# si:ch211-132g1.3 – Uncharacterized protein si:ch211-132g1.3 isoform X3 in Danio rerio

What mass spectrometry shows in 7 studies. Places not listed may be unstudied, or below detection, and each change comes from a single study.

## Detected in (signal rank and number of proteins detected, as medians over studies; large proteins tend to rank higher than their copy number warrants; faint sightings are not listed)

atrium | #1000 of 5300 (1 study)
gastrointestinal tract | #600 of 1700 (1 study)
PAC2 cells | #1300 of 6400 (1 study)
ventricle | #1200 of 5000 (1 study)
larva | #2700 of 6000 (1 study)
larval trunk | #3700 of 5700 (1 study)
liver | #3600 of 5200 (1 study)

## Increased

zebrafish PAC2 embryonic cell line cultured cells | day 28 (late stationary phase) vs day 4 (early exponential phase) | 1.6-fold (n=3)
zebrafish PAC2 embryonic cell line cultured cells | day 18 (early stationary phase) vs day 7 (mid-exponential phase) | 1.5-fold (n=3)

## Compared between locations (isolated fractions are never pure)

lens of adult wild-type AB zebrafish | lens nucleus vs lens cortex | 2.7-fold higher (n=3)